Gpr171 (G-protein coupled receptor 171) in Mus musculus

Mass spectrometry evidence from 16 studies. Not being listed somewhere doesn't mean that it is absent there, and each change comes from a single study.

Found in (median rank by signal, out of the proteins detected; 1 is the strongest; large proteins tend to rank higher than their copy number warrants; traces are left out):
  natural killer cells; rank 2000 of 4600 (2 studies, 1300 to 2800)
  lymph node T cells; rank 3900 of 7000 (1 study)
  cytotoxic T cells; rank 3800 of 6600 (1 study)
  B cells; rank 4200 of 7500 (1 study)
  Th17 cells; rank 3800 of 6000 (1 study)
  spinal cord macrophages; rank 4800 of 8400 (1 study)
  mast cells; rank 4300 of 6600 (1 study)
  CD8+ T cells; rank 5000 of 7700 (3 studies, 4200 to 5100)

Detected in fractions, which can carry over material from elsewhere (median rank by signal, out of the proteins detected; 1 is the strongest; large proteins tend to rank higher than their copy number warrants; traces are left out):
  M1 myeloid leukemia cells, cell surface; rank 88 of 800 (1 study)
  T-cell blasts, exosomes; rank 780 of 3100 (1 study)
  T-cell blasts, T-cell immunological synaptosomes; rank 980 of 3300 (1 study)

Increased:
  splenic follicular B cells from mice, sorted and activated in culture with anti-IgM and IL-4 for 24 h | Myc knockout vs control | 1.7x (n=3)
  primary B cells from mouse lymph nodes | activated vs naive | quantified only in Activated control (n=3)
  CD19+ B cells sorted from lymph nodes of adult C57BL/6 mice | LPS and IL-4 (24 h) vs naive | 2x (n=3)
  cultured primary mouse mast cells | IgE and IL-4 vs untreated | 1.8x (n=4)
  MutuDC dendritic cell line from mouse | CpG vs mock | quantified only in CpG (n=3)
  murine T cells | hypoxia vs normoxia, wild type | 2.8x (n=4)

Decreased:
  splenic CD23+ B cells from mice, purified and stimulated in vitro | TLR9 ligand added vs none, in Rock1 knockout B cells stimulated with anti-IgM and anti-CD40 | 1.4x (n=4)

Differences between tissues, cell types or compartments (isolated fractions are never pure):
  Mus musculus T-cell blasts | TIS vs parental cell lysate | 19x higher (n=3)
  Mus musculus T-cell blasts | exosomes vs parental cell lysate | 49x higher (n=3)